**Growth-phase changes in soluble proteins of Staphylococcus aureus Newman: stationary versus exponential (gel-based, Orbitrap Velos Pro)**

Cultures of Staphylococcus aureus Newman in tryptic soy broth were harvested at an optical density of 1 (exponential growth) and 7 (stationary phase). Cytoplasmic proteins were separated on SDS gels, digested with trypsin and compared label-free. When glucose runs out, S. aureus shifts to gluconeogenesis, the tricarboxylic acid cycle and amino acid catabolism, and switches on quorum-sensing-controlled virulence factors.

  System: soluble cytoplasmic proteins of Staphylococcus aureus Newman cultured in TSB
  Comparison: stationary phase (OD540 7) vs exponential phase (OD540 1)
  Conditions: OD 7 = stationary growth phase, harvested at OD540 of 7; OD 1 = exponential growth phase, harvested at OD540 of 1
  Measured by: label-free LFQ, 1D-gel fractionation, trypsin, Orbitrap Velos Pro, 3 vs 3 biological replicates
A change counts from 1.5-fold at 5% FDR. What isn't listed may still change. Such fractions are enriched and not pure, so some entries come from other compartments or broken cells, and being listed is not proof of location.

Of 1463 proteins tested, 193 were higher and 165 lower in “OD 7” than in “OD 1”.

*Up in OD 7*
proline dehydrogenase (gi|151221870): 95×, 3/3 agree; fibronectin binding protein A precursor, partial (gi|151222611): 63×, 3/3 agree; acyl-CoA dehydrogenase FadD-like protein (gi|151220381): 43×, 3/3 agree; hypothetical protein NWMN_2074 (gi|151222286): 39×, 3/3 agree; N-acetylmuramoyl-L-alanine amidase (gi|151222755): 33×, 3/3 agree; hypothetical protein NWMN_1689 (gi|151221901): 31×, 3/3 agree; succinyl-diaminopimelate desuccinylase (gi|151222141): 30×, 3/3 agree; phosphoenolpyruvate carboxykinase (gi|151221893): 23×, 3/3 agree; hypothetical protein NWMN_0134 (gi|151220346): 22×, 3/3 agree; formate dehydrogenase (gi|151220333): 21×, 3/3 agree; ABC transporter ATP-binding protein (gi|151220815): 19×, 3/3 agree; dethiobiotin synthase (gi|151222538): 17×, 3/3 agree; 3-hydroxyacyl-CoA dehydrogenase FadB-like protein (gi|151220380): 16×, 3/3 agree; gamma-hemolysin component A (gi|151222530): 16×, 3/3 agree; aldehyde dehydrogenase-like protein (gi|151220325): 14×, 3/3 agree; adenosylmethionine-8-amino-7-oxononanoate aminotransferase (gi|151222537): 13×, 3/3 agree; phosphoglyceromutase (gi|151222527): 12×, 3/3 agree; glyceraldehyde 3-phosphate dehydrogenase 2 (gi|151221792): 12×, 3/3 agree; polysaccharide biosynthesis protein CapD (gi|151220727): 12×, 3/3 agree; hypothetical protein NWMN_0522 (gi|151220734): 12×, 3/3 agree; N-acetylneuraminate lyase (gi|151220469): 12×, 3/3 agree; acetoin utilization protein (gi|151221839): 10×, 3/3 agree; ribokinase (gi|151220414): 10×, 3/3 agree; acetyl-CoA synthetase (gi|151221838): 9.9×, 3/3 agree; glycine cleavage system protein H (gi|151220988): 9.9×, 3/3 agree; fructose-1,6-bisphosphatase (gi|151222626): 9.8×, 3/3 agree; arginase (gi|151222277): 9.5×, 3/3 agree; hypothetical protein NWMN_0601 (gi|151220813): 9.3×, 3/3 agree; fructose 1-phosphate kinase (gi|151220880): 9.2×, 3/3 agree.
staphylocoagulase precursor (gi|151220378): 9.1×, 3/3 agree; 1-pyrroline-5-carboxylate dehydrogenase (gi|151222666): 9.1×, 3/3 agree; hypothetical protein NWMN_0120 (gi|151220332): 9×, 3/3 agree; gluconate operon transcriptional repressor (gi|151222615): 9×, 3/3 agree; extracellular matrix and plasma binding protein (gi|151220970): 8.9×, 3/3 agree; capsular polysaccharide synthesis enzyme CapF (gi|151220312): 8.7×, 3/3 agree; hypothetical protein NWMN_1411 (gi|151221623): 8.6×, 3/3 agree; hypothetical protein NWMN_0734 (gi|151220946): 8×, 3/3 agree; glycine dehydrogenase subunit 1 (gi|151221652): 7.8×, 3/3 agree; lipoate-protein ligase A (gi|151221109): 7.7×, 3/3 agree; hypothetical protein NWMN_0229 (gi|151220441): 7.5×, 3/3 agree; capsular polysaccharide synthesis enzyme CapG (gi|151220313): 7.2×, 3/3 agree; hypothetical protein NWMN_0258 (gi|151220470): 7.1×, 3/3 agree; proline dipeptidase-like protein (gi|151221814): 7×, 3/3 agree; hypothetical protein NWMN_1509 (gi|151221721): 6.8×, 3/3 agree; dihydrodipicolinate synthase (gi|151221518): 6.6×, 3/3 agree; transcriptional regulator TenA family protein (gi|151222210): 6.4×, 3/3 agree; oligopeptide ABC transporter ATP-binding protein (gi|151221071): 6.3×, 3/3 agree; biotin synthase (gi|151222536): 6.3×, 3/3 agree; 2-oxoglutarate dehydrogenase E1 component (gi|151221538): 6.2×, 3/3 agree; succinyl-CoA synthetase subunit alpha (gi|151221368): 6.2×, 3/3 agree; N-acetylmuramic acid-6-phosphate etherase (gi|151220347): 6.2×, 3/3 agree; gluconate kinase (gi|151222614): 6.1×, 3/3 agree; malate:quinone oxidoreductase (gi|151222479): 6.1×, 3/3 agree; peptidase M20/M25/M40 family protein (gi|151222442): 6.1×, 3/3 agree; hypothetical protein NWMN_1598 (gi|151221810): 5.9×, 3/3 agree; CamS sex pheromone cAM373 precursor (gi|151222053): 5.7×, 3/3 agree; hypothetical protein NWMN_0460 (gi|151220672): 5.7×, 3/3 agree; carbamoyl phosphate synthase small subunit (gi|151221325): 5.7×, 3/3 agree.
hypothetical protein NWMN_0123 (gi|151220335): 5.7×, 3/3 agree; hypothetical protein NWMN_1510 (gi|151221722): 5.6×, 3/3 agree; 6-phospho-beta-galactosidase (gi|151222305): 5.5×, 3/3 agree; dihydroxyacetone kinase subunit DhaK (gi|151220831): 5.3×, 3/3 agree; capsular polysaccharide biosynthesis protein CapE (gi|151220311): 5.3×, 3/3 agree; amidohydrolase family protein (gi|151222691): 5.2×, 3/3 agree; acetyl-CoA biotin carboxylase (gi|151221719): 5.2×, 3/3 agree; bifunctional 5,10-methylene-tetrahydrofolate dehydrogenase/ 5,10-methylene-tetrahydrofolate cyclohydrolase (gi|151221144): 5.2×, 3/3 agree; imidazolonepropionase (gi|151222443): 5.1×, 3/3 agree; ABC transporter substrate-binding protein (gi|151220385): 5.1×, 3/3 agree; metal-dependent hydrolase (gi|151221813): 4.9×, 3/3 agree; hypothetical protein NWMN_1735 (gi|151221947): 4.8×, 3/3 agree; sucrose-specific PTS transporter IIBC component protein (gi|151220348): 4.8×, 3/3 agree; bleomycin resistance protein (gi|151222632): 4.7×, 3/3 agree; capsular polysaccharide synthesis enzyme CapC (gi|151220309): 4.6×, 3/3 agree; anti protein (gi|151221296): 4.6×, 3/3 agree; thiamine-phosphate pyrophosphorylase (gi|151222207): 4.5×, 3/3 agree; oxidoreductase family protein (gi|151220533): 4.5×, 3/3 agree; hypothetical protein NWMN_2226 (gi|151222438): 4.4×, 3/3 agree; fumarate hydratase (gi|151221955): 4.4×, 3/3 agree; ornithine--oxo-acid transaminase (gi|151221039): 4.3×, 3/3 agree; histidine ammonia-lyase (gi|151220219): 4.3×, 3/3 agree; citrate synthase (gi|151221800): 4.3×, 3/3 agree; hypothetical protein NWMN_2282 (gi|151222494): 4.3×, 3/3 agree; 2-amino-3-ketobutyrate coenzyme A ligase (gi|151220724): 4.3×, 3/3 agree; alanine dehydrogenase (gi|151221815): 4.2×, 3/3 agree; sucrose operon repressor (gi|151222161): 4.2×, 3/3 agree; hydroxyethylthiazole kinase (gi|151222208): 4.1×, 3/3 agree; ribonucleotide-diphosphate reductase subunit alpha (gi|151220912): 4.1×, 3/3 agree.
N-acetylmuramoyl-L-alanine amidase AAA precursor (gi|151220641): 4.1×, 3/3 agree; NAD-specific glutamate dehydrogenase (gi|151221040): 4×, 3/3 agree; LamB/YcsF family protein (gi|151221718): 4×, 3/3 agree; NAD-dependent epimerase/dehydratase (gi|151222587): 4×, 3/3 agree; N-acetyltransferase family protein (gi|151222808): 3.9×, 3/3 agree; NAD(P)H-flavin oxidoreductase (gi|151222633): 3.9×, 3/3 agree; lantibiotic immunity protein F (gi|151221923): 3.9×, 3/3 agree; nucleoside diphosphate kinase (gi|151221590): 3.9×, 3/3 agree; ATP-dependent DNA helicase RecG (gi|151221349): 3.9×, 3/3 agree; riboflavin biosynthesis protein (gi|151221872): 3.9×, 3/3 agree; para-nitrobenzyl esterase chain A (gi|151222562): 3.9×, 3/3 agree; riboflavin biosynthesis protein RibD (gi|151221874): 3.7×, 3/3 agree; hypothetical protein NWMN_0695 (gi|151220907): 3.7×, 3/3 agree; hypothetical protein NWMN_1026 (gi|151221238): 3.7×, 3/3 agree; hypothetical protein NWMN_1645 (gi|151221857): 3.7×, 3/3 agree; isocitrate dehydrogenase (gi|151221799): 3.7×, 3/3 agree; peptidyl-prolyl cis/trans-isomerase (gi|151221945): 3.7×, 3/3 agree; glycine cleavage system aminomethyltransferase T (gi|151221653): 3.6×, 3/3 agree; hypothetical protein NWMN_0809 (gi|151221021): 3.6×, 3/3 agree; formate dehydrogenase-like protein (gi|151222422): 3.6×, 3/3 agree; excinuclease ABC subunit B (gi|151220938): 3.6×, 3/3 agree; alkaline phosphatase synthesis transcriptional regulatory protein (gi|151221798): 3.6×, 3/3 agree; glycosyltransferase tagX (gi|151220822): 3.6×, 3/3 agree; 6-pyruvoyl tetrahydropterin synthase (gi|151220892): 3.5×, 3/3 agree; hypothetical protein NWMN_1788 (gi|151222000): 3.5×, 3/3 agree; riboflavin synthase subunit alpha (gi|151221873): 3.5×, 3/3 agree; hypothetical protein NWMN_0155 (gi|151220367): 3.5×, 3/3 agree; hypothetical protein NWMN_0768 (gi|151220980): 3.4×, 3/3 agree; hypothetical protein NWMN_0885 (gi|151221097): 3.4×, 3/3 agree.
dipeptidase PepV (gi|151221856): 3.4×, 3/3 agree; hypothetical protein NWMN_0190 (gi|151220402): 3.4×, 3/3 agree; clumping factor A (gi|151220968): 3.3×, 3/3 agree; 3-oxoacyl-[acyl-carrier protein] reductase (gi|151221353): 3.3×, 3/3 agree; capsular polysaccharide synthesis enzyme CapB (gi|151220308): 3.2×, 3/3 agree; hypothetical protein NWMN_2088 (gi|151222300): 3.2×, 3/3 agree; hypothetical protein NWMN_2091 (gi|151222303): 3.2×, 3/3 agree; D-isomer specific 2-hydroxyacid dehydrogenase family protein (gi|151222417): 3.2×, 3/3 agree; hypothetical protein NWMN_0115 (gi|151220327): 3.1×, 3/3 agree; hypothetical protein NWMN_1069 (gi|151221281): 3.1×, 3/3 agree; iron dependent repressor (gi|151220816): 3.1×, 3/3 agree; elastin binding protein (gi|151221601): 3.1×, 3/3 agree; exonuclease SbcC (gi|151221470): 3×, 3/3 agree; capsular polysaccharide synthesis enzyme CapA (gi|151220307): 3×, 3/3 agree; homoserine dehydrogenase (gi|151221452): 3×, 3/3 agree; hypothetical protein NWMN_1086 (gi|151221298): 3×, 3/3 agree; hypothetical protein NWMN_0910 (gi|151221122): 3×, 3/3 agree; acetoin reductase (gi|151220283): 3×, 3/3 agree; pyrimidine-nucleoside phosphorylase (gi|151222252): 3×, 3/3 agree; hypothetical protein NWMN_0364 (gi|151220576): 2.9×, 3/3 agree; acetyl-CoA acetyltransferase-like protein (gi|151220379): 2.9×, 3/3 agree; methionyl-tRNA synthetase (gi|151220665): 2.9×, 3/3 agree; universal stress protein family protein (gi|151221816): 2.9×, 3/3 agree; LexA repressor (gi|151221463): 2.9×, 3/3 agree; galactoside O-acetyltransferase (gi|151222667): 2.9×, 3/3 agree; hypothetical protein NWMN_1190 (gi|151221402): 2.8×, 3/3 agree; ATP-dependent protease peptidase subunit (gi|151221375): 2.8×, 3/3 agree; transcriptional regulator LysR family protein (gi|151222653): 2.8×, 3/3 agree; hypothetical protein NWMN_0718 (gi|151220930): 2.7×, 3/3 agree.
hypothetical protein NWMN_0029 (gi|151220241): 2.7×, 3/3 agree; hypothetical protein NWMN_0377 (gi|151220589): 2.6×, 3/3 agree; pyruvate carboxylase (gi|151221191): 2.6×, 3/3 agree; phage head protein (gi|151222001): 2.6×, 3/3 agree; tRNA (guanine-N(7)-)-methyltransferase (gi|151221853): 2.6×, 3/3 agree; hypothetical protein NWMN_0677 (gi|151220889): 2.6×, 3/3 agree; capsular polysaccharide biosynthesis protein CapO (gi|151220321): 2.6×, 3/3 agree; sigma 54 modulation protein (gi|151220933): 2.6×, 3/3 agree; hypothetical protein NWMN_1989 (gi|151222201): 2.5×, 3/3 agree; phytoene dehydrogenase (gi|151222676): 2.5×, 3/3 agree; thioredoxin reductase (gi|151220944): 2.5×, 3/3 agree; osmotic stress-related protein (gi|151221827): 2.5×, 3/3 agree; sortase (gi|151222638): 2.4×, 3/3 agree; ATP-dependent Clp protease, ATP-binding subunit ClpB (gi|151221057): 2.4×, 3/3 agree; glycine betaine/L-proline transport ATP-binding subunit (gi|151222559): 2.4×, 3/3 agree; DNA replication protein DnaD (gi|151221576): 2.4×, 3/3 agree; alpha-acetolactate decarboxylase (gi|151222322): 2.4×, 3/3 agree; nitroreductase family protein (gi|151220585): 2.3×, 3/3 agree; pyrroline-5-carboxylate reductase (gi|151221622): 2.3×, 3/3 agree; aconitate hydratase (gi|151221475): 2.3×, 3/3 agree; tetrahydrodipicolinate acetyltransferase (gi|151221520): 2.3×, 3/3 agree; preprotein translocase subunit SecA (gi|151220934): 2.3×, 3/3 agree; hydrolase (gi|151222692): 2.2×, 3/3 agree; hypothetical protein NWMN_1642 (gi|151221854): 2.2×, 3/3 agree; azoreductase (gi|229577671): 2.2×, 3/3 agree; hypothetical protein NWMN_2348 (gi|151222560): 2.2×, 3/3 agree; alanyl-tRNA synthetase (gi|151221731): 2.2×, 3/3 agree; dihydrodipicolinate reductase (gi|151221519): 2.2×, 3/3 agree; OsmC-like protein (gi|151220983): 2.1×, 3/3 agree.
translation initiation factor IF-2 (gi|151221390): 2×, 3/3 agree; hypothetical protein NWMN_1074 (gi|151221286): 2×, 3/3 agree; MutT domain-containing protein (gi|151220643): 2×, 3/3 agree; N-acetylmannosamine-6-phosphate 2-epimerase (gi|151220472): 2×, 3/3 agree; hydrolase (gi|151222635): 2×, 3/3 agree; arginine repressor (gi|151221638): 2×, 3/3 agree; hypothetical protein NWMN_1200 (gi|151221412): 1.9×, 3/3 agree; hypothetical protein NWMN_2270 (gi|151222482): 1.9×, 3/3 agree; ABC transporter ATP-binding protein (gi|151220825): 1.9×, 3/3 agree; isochorismatase family protein (gi|151222756): 1.9×, 3/3 agree; amino acid ABC transporter amino acid-binding protein (gi|151222525): 1.9×, 3/3 agree; hypothetical protein NWMN_1351 (gi|151221563): 1.9×, 3/3 agree; ATP-dependent Clp protease, ATP-binding subunit ClpC (gi|151220699): 1.8×, 3/3 agree; hypothetical protein NWMN_2506 (gi|151222718): 1.7×, 3/3 agree; aldehyde dehydrogenase family protein (gi|151222238): 1.6×, 3/3 agree.

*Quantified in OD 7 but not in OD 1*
gamma hemolysin, component B (gi|151222532): 3/3 replicates; truncated MHC class II analog protein, partial (gi|151222321): 3/3 replicates; PTS system, sucrose-specific IIBC component (gi|151222491): 3/3 replicates; hypothetical protein NWMN_2039 (gi|151222251): 3/3 replicates.

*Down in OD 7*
hypothetical protein NWMN_0157 (gi|151220369): 33×, 3/3 agree; cold shock protein CspB (gi|151222817): 30×, 3/3 agree; xanthine/uracil permeases family protein (gi|151222367): 29×, 3/3 agree; hypothetical protein NWMN_2223 (gi|151222435): 18×, 3/3 agree; ribonuclease HII (gi|151221366): 17×, 3/3 agree; cobalt transporter ATP-binding subunit (gi|151222335): 12×, 3/3 agree; L-lactate dehydrogenase (gi|151220388): 11×, 3/3 agree; diacylglycerol glucosyltransferase (gi|151221099): 9.5×, 3/3 agree; hypothetical protein NWMN_1739 (gi|151221951): 9×, 3/3 agree; hypothetical protein NWMN_2079 (gi|151222291): 8.2×, 3/3 agree; hypothetical protein NWMN_1999 (gi|151222211): 7.8×, 3/3 agree; clumping factor B precursor (gi|151222741): 7.5×, 3/3 agree; aspartate alpha-decarboxylase (gi|151222706): 7.1×, 3/3 agree.
F0F1 ATP synthase subunit gamma (gi|151222220): 6.9×, 3/3 agree; Na+/H+ antiporter family protein (gi|151222550): 6.9×, 3/3 agree; transposase (gi|151221894): 6.6×, 3/3 agree; SsrA-binding protein (gi|151220962): 6.4×, 3/3 agree; hypothetical protein NWMN_1849 (gi|151222061): 5.9×, 3/3 agree; metallo-beta-lactamase superfamily protein (gi|151220233): 5.8×, 3/3 agree; hypothetical protein NWMN_0049 (gi|151220261): 5.7×, 3/3 agree; signal recognition particle protein (gi|151221359): 5.7×, 3/3 agree; hypothetical protein NWMN_0746 (gi|151220958): 5.4×, 3/3 agree; enoyl-(acyl carrier protein) reductase (gi|151221093): 5.4×, 3/3 agree; hypothetical protein NWMN_1479 (gi|151221691): 5.4×, 3/3 agree; siderophore biosynthesis IucC family protein (gi|151220274): 5×, 3/3 agree; hypothetical protein NWMN_1350 (gi|151221562): 4.8×, 3/3 agree.
hypothetical protein NWMN_1653 (gi|151221865): 4.7×, 3/3 agree; glycosyl transferase, group 1 family protein (gi|151221118): 4.6×, 3/3 agree; metallo-beta-lactamase superfamily protein (gi|151221661): 4.6×, 3/3 agree; hypothetical protein NWMN_1101 (gi|151221313): 4.4×, 3/3 agree; prolipoprotein diacylglyceryl transferase (gi|151220941): 4.4×, 3/3 agree; ferrichrome transport ATP-binding protein fhuA (gi|151220828): 4.4×, 3/3 agree; pantothenate kinase (gi|151222246): 4.3×, 3/3 agree; tyrosine recombinase xerC (gi|151221374): 4.3×, 3/3 agree; immunodominant antigen B (gi|151222749): 4.2×, 3/3 agree; thiamine biosynthesis protein ThiI (gi|151221821): 4.2×, 3/3 agree; two-component response regulator (gi|151220407): 4×, 3/3 agree; PTS system, N-acetylglucosamine-specific IIBC component (gi|151221831): 4×, 3/3 agree; nicotinate (nicotinamide) nucleotide adenylyltransferase (gi|151221708): 3.8×, 3/3 agree.
hypothetical protein NWMN_0449 (gi|151220661): 3.8×, 3/3 agree; acetyl-CoA carboxylase subunit beta (gi|151221807): 3.8×, 3/3 agree; para-aminobenzoate synthase component II (gi|151220894): 3.7×, 3/3 agree; putative GTP cyclohydrolase (gi|151220741): 3.7×, 3/3 agree; (3R)-hydroxymyristoyl-ACP dehydratase (gi|151222215): 3.7×, 3/3 agree; hypothetical protein NWMN_1530 (gi|151221742): 3.7×, 3/3 agree; ABC transporter ATP-binding protein (gi|151222624): 3.7×, 3/3 agree; (dimethylallyl)adenosine tRNA methylthiotransferase (gi|151221413): 3.7×, 3/3 agree; hypothetical protein NWMN_1087 (gi|151221299): 3.6×, 3/3 agree; acetyltransferase, GNAT family protein (gi|151220786): 3.6×, 3/3 agree; adaptor protein (gi|151221080): 3.6×, 3/3 agree; undecaprenyl pyrophosphate phosphatase (gi|151220864): 3.6×, 3/3 agree; hypothetical protein NWMN_2542 (gi|151222754): 3.5×, 3/3 agree.
hydrolase (gi|151221012): 3.4×, 3/3 agree; phage cI-like repressor (gi|151221206): 3.4×, 3/3 agree; Hsp33-like chaperonin (gi|151220686): 3.4×, 3/3 agree; penicillin-binding protein 4 (gi|151220824): 3.4×, 3/3 agree; 50S ribosomal protein L15 (gi|151222345): 3.4×, 3/3 agree; hypothetical protein NWMN_1924 (gi|151222136): 3.4×, 3/3 agree; choline dehydrogenase (gi|151222721): 3.4×, 3/3 agree; L-asparaginase (gi|151221599): 3.3×, 3/3 agree; hypothetical protein NWMN_0471 (gi|151220683): 3.3×, 3/3 agree; hypothetical protein NWMN_0470 (gi|151220682): 3.3×, 3/3 agree; fructose specific permease (gi|151220881): 3.3×, 3/3 agree; hypothetical protein NWMN_1322 (gi|151221534): 3.2×, 3/3 agree; transcription termination factor Rho (gi|151222237): 3.2×, 3/3 agree.
hypothetical protein NWMN_1806 (gi|151222018): 3.2×, 3/3 agree; alcohol dehydrogenase (gi|151220789): 3.1×, 3/3 agree; glycosyl transferase family protein (gi|151221835): 3.1×, 3/3 agree; F0F1 ATP synthase subunit alpha (gi|151222221): 3.1×, 3/3 agree; hypothetical protein NWMN_2335 (gi|151222547): 3.1×, 3/3 agree; hypothetical protein NWMN_1497 (gi|151221709): 3.1×, 3/3 agree; D-lactate dehydrogenase (gi|151222634): 3.1×, 3/3 agree; cell wall biosynthesis protein ScdA (gi|151220405): 3×, 3/3 agree; magnesium transporter (gi|151221091): 3×, 3/3 agree; phosphoribosylformylglycinamidine synthase I (gi|151221148): 2.9×, 3/3 agree; queuine tRNA-ribosyltransferase (gi|151221753): 2.9×, 3/3 agree; haloacid dehalogenase-like hydrolase (gi|151222266): 2.9×, 3/3 agree; hypothetical protein NWMN_2035 (gi|151222247): 2.9×, 3/3 agree.
hypothetical protein NWMN_0494 (gi|151220706): 2.9×, 3/3 agree; hypothetical protein NWMN_1684 (gi|151221896): 2.8×, 3/3 agree; ribosomal biogenesis GTPase (gi|151221365): 2.8×, 3/3 agree; 50S ribosomal protein L20 (gi|151221784): 2.8×, 3/3 agree; ribosomal small subunit pseudouridine synthase A (gi|151221858): 2.8×, 3/3 agree; 2-oxoisovalerate dehydrogenase, E2 component (gi|151221633): 2.7×, 3/3 agree; 30S ribosomal protein S4 (gi|151221825): 2.7×, 3/3 agree; hypothetical protein NWMN_0468 (gi|151220680): 2.7×, 3/3 agree; UDP-N-acetylmuramoyl-L-alanyl-D-glutamate synthetase (gi|151221305): 2.7×, 3/3 agree; uridine kinase (gi|151221724): 2.7×, 3/3 agree; shikimate 5-dehydrogenase (gi|151221710): 2.7×, 3/3 agree; 1,4-dihydroxy-2-naphthoate octaprenyltransferase (gi|151221123): 2.7×, 3/3 agree; recombination protein F (gi|151220215): 2.7×, 3/3 agree.
hypothetical protein NWMN_1127 (gi|151221339): 2.7×, 3/3 agree; hypothetical protein NWMN_1189 (gi|151221401): 2.7×, 3/3 agree; hypothetical protein NWMN_2546 (gi|151222758): 2.6×, 3/3 agree; lipoate-protein ligase A protein (gi|151220764): 2.6×, 3/3 agree; ABC transporter ATP-binding protein (gi|151222081): 2.6×, 3/3 agree; hypothetical protein NWMN_0422 (gi|151220634): 2.6×, 3/3 agree; uridylate kinase (gi|151221380): 2.6×, 3/3 agree; CTP synthetase (gi|151222243): 2.5×, 3/3 agree; hypothetical protein NWMN_2254 (gi|151222466): 2.5×, 3/3 agree; bifunctional phosphoribosylaminoimidazolecarboxamide formyltransferase/IMP cyclohydrolase (gi|151221153): 2.5×, 3/3 agree; hypothetical protein NWMN_0948 (gi|151221160): 2.5×, 3/3 agree; quinol oxidase polypeptide I QoxB (gi|151221141): 2.5×, 3/3 agree; peptidyl-tRNA hydrolase (gi|151220677): 2.5×, 3/3 agree.
50S ribosomal protein L10 (gi|151220713): 2.5×, 3/3 agree; deoxynucleoside kinase (gi|151220731): 2.5×, 3/3 agree; anthranilate synthase component I (gi|151221491): 2.5×, 3/3 agree; 50S ribosomal protein L3 (gi|151222364): 2.5×, 3/3 agree; hypothetical protein NWMN_2206 (gi|151222418): 2.5×, 3/3 agree; O-methyltransferase family protein (gi|151221727): 2.5×, 3/3 agree; 50S ribosomal protein L5 (gi|151222352): 2.5×, 3/3 agree; dihydrolipoamide dehydrogenase (gi|151221636): 2.5×, 3/3 agree; ATP-dependent RNA helicase DEAD box family protein (gi|151222197): 2.4×, 3/3 agree; ribosomal protein L11 methyltransferase (gi|151221693): 2.4×, 3/3 agree; hypothetical protein NWMN_1129 (gi|151221341): 2.4×, 3/3 agree; 5-nucleotidase, lipoprotein e(P4) family protein (gi|151220461): 2.4×, 3/3 agree; accessory gene regulator protein B (gi|151222155): 2.4×, 3/3 agree.
anthranilate phosphoribosyltransferase (gi|151221493): 2.4×, 3/3 agree; ATP-dependent RNA helicase DEAD/DEAH box family protein (gi|151221673): 2.4×, 3/3 agree; hypothetical protein NWMN_0376 (gi|151220588): 2.4×, 3/3 agree; hypothetical protein NWMN_1403 (gi|151221615): 2.3×, 3/3 agree; hypothetical protein NWMN_0549 (gi|151220761): 2.3×, 3/3 agree; hypothetical protein NWMN_1289 (gi|151221501): 2.3×, 3/3 agree; cell division protein (gi|151222200): 2.3×, 3/3 agree; hypothetical protein NWMN_0969 (gi|151221181): 2.3×, 3/3 agree; siderophore biosynthesis IucA family protein (gi|151220276): 2.3×, 3/3 agree; peptidase U32 family protein (gi|151221726): 2.3×, 3/3 agree; phosphoribosylamine--glycine ligase (gi|151221154): 2.3×, 3/3 agree; hypothetical protein NWMN_0452 (gi|151220664): 2.3×, 2/2 agree; hypothetical protein NWMN_0681 (gi|151220893): 2.3×, 3/3 agree.
primosomal protein N (gi|151221334): 2.3×, 3/3 agree; S-adenosylmethionine:tRNA ribosyltransferase-isomerase (gi|151221754): 2.3×, 3/3 agree; hypothetical protein NWMN_0583 (gi|151220795): 2.2×, 3/3 agree; hypothetical protein NWMN_1363 (gi|151221575): 2.2×, 3/3 agree; hypothetical protein NWMN_0006 (gi|151220218): 2.2×, 3/3 agree; 50S ribosomal protein L27 (gi|151221759): 2.2×, 3/3 agree; F0F1 ATP synthase subunit beta (gi|151222219): 2.2×, 3/3 agree; hypothetical protein NWMN_0503 (gi|151220715): 2.1×, 3/3 agree; hypoxanthine phosphoribosyltransferase (gi|151220684): 2.1×, 3/3 agree; 50S ribosomal protein L22 (gi|151222359): 2.1×, 3/3 agree; hypothetical protein NWMN_1494 (gi|151221706): 2.1×, 3/3 agree; 30S ribosomal protein S13 (gi|151222340): 2.1×, 3/3 agree; aspartyl-tRNA synthetase (gi|151221744): 2.1×, 3/3 agree.
hypothetical protein NWMN_0770 (gi|151220982): 2.1×, 3/3 agree; bifunctional preprotein translocase subunit SecD/SecF (gi|151221751): 2.1×, 3/3 agree; acetyl-CoA carboxylase, biotin carboxyl carrier protein (gi|151221644): 2.1×, 3/3 agree; inorganic polyphosphate/ATP-NAD kinase (gi|151221089): 2.1×, 3/3 agree; ribosomal large subunit pseudouridine synthase B (gi|151221613): 2.1×, 3/3 agree; acetyltransferase, GNAT family protein (gi|151222514): 2.1×, 3/3 agree; MutT/nudix family protein (gi|151221783): 2×, 3/3 agree; oligopeptide ABC transporter ATP-binding protein (gi|151220355): 2×, 3/3 agree; ribosome recycling factor (gi|151221381): 2×, 3/3 agree; undecaprenyl pyrophosphate synthase (gi|151221382): 2×, 3/3 agree; phosphoenolpyruvate-protein phosphatase (gi|151221162): 2×, 3/3 agree; 30S ribosomal protein S11 (gi|151222339): 1.9×, 3/3 agree; 50S ribosomal protein L13 (gi|151222332): 1.9×, 3/3 agree.
pur operon repressor (gi|151220671): 1.9×, 3/3 agree; membrane protein oxaA precursor (gi|151222206): 1.9×, 3/3 agree; dihydroorotase (gi|151221324): 1.9×, 3/3 agree; 50S ribosomal protein L30 (gi|151222346): 1.9×, 3/3 agree; ATP-dependent protease ATP-binding subunit ClpX (gi|151221780): 1.9×, 3/3 agree; 30S ribosomal protein S16 (gi|151221360): 1.9×, 3/3 agree; SpoU rRNA methylase family protein (gi|151221260): 1.8×, 3/3 agree; adenylosuccinate lyase (gi|151222058): 1.8×, 3/3 agree; UDP-N-acetylmuramoyl-tripeptide-D-alanyl-D- alanine ligase (gi|151222198): 1.8×, 3/3 agree.

Proline dehydrogenase, arginase, phosphoenolpyruvate carboxykinase, fructose-1,6-bisphosphatase and 2-oxoglutarate dehydrogenase all rise in stationary phase, pointing to amino-acid-fuelled gluconeogenesis and tricarboxylic acid cycle activity. Gamma-hemolysin components also rise. L-lactate dehydrogenase, cold shock protein CspB and ribosomal protein S11 fall.